**TBCCD1 (TBCC domain-containing protein 1), Homo sapiens**

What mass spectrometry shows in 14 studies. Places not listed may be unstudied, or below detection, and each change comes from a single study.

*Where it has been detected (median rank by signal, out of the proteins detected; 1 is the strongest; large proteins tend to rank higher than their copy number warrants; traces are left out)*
* blastocyst — rank 2100 of 5800 (1 study)
* germinal vesicle oocytes — rank 2700 of 6000 (1 study)
* 2-cell embryo — rank 2700 of 6100 (1 study)
* D283 Med cells — rank 3900 of 9600 (1 study)
* HEK293 cells — rank 5100 of 8700 (1 study)
* MAST109 cells — rank 5800 of 8700 (1 study)
* Mast97 cells — rank 6100 of 8700 (1 study)
* KCNR cells — rank 6100 of 8700 (1 study)
* NCI-H660 cells — rank 6300 of 9500 (1 study)

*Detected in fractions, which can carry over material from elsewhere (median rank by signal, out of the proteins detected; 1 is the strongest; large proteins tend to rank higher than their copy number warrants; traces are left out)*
* T47D cells, mitochondria — rank 390 of 2100 (1 study)

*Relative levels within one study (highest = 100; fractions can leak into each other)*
* HCC1937 cells 100, HCC1954 cells 78, LCC2 cells 71, HCC1187 cells 62, down to HCC70 cells 39
* NALM-16 cells 100, MOLT-3 cells 98, DND-41 cells 83, MOLT-14 cells 82, down to COG-LL-394h cells 37

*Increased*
* day 8 vs day 0 of neuronal differentiation — H9 human embryonic stem cells differentiating into induced neurons by NGN2 induction — 1.3× (n=2)
* day 10 vs day 0 of neuronal differentiation — H9 human embryonic stem cells differentiating into induced neurons by NGN2 induction — 1.4× (n=2)
* day 12 vs day 0 of neuronal differentiation — H9 human embryonic stem cells differentiating into induced neurons by NGN2 induction — 1.5× (n=2)

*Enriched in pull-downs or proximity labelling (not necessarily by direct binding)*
* p62 pull-down vs IgG control, untreated cells — anti-p62 immunoprecipitates from human A549 cells vs IgG control immunoprecipitates from human A549 cells — quantified only in p62 IP untreated (n=4)
* EGFP-MAST1 truncation mast27 pull-down vs EGFP alone — GFP-Trap pull-downs from human HEK293 cells overexpressing EGFP-tagged constructs — quantified only in MAST1 trunc 27 (n=3)
* EGFP-MAST1 truncation mast116 pull-down vs EGFP alone — GFP-Trap pull-downs from human HEK293 cells overexpressing EGFP-tagged constructs — quantified only in MAST1 trunc 116 (n=3)
* EGFP-MAST1 truncation mast168 pull-down vs EGFP alone — GFP-Trap pull-downs from human HEK293 cells overexpressing EGFP-tagged constructs — quantified only in MAST1 trunc 168 (n=3)
* AKAP2 pull-down vs empty vector pull-down — Strep-Tactin pull-downs from human HEK293T cells — quantified only in AKAP2 bait (n=3)
* AFG3L2-His pull-down vs cells without His-tagged bait — anti-His pull-downs from human HEK293T Flp-In T-REx cells after DSP cross-linking and digitonin lysis — 2.4× (n=4)
* FLAG-GFP PPP2R1A pull-down vs FLAG-GFP alone — FLAG-GFP tandem affinity purifications from human MCF10A cells — quantified only in MCF10A PPP2R1A (n=3)
* FLAG-GFP PPP2R1A pull-down vs FLAG-GFP alone — FLAG-GFP tandem affinity purifications from human MDA-MB-231 cells — quantified only in MDA PPP2R1A (n=3)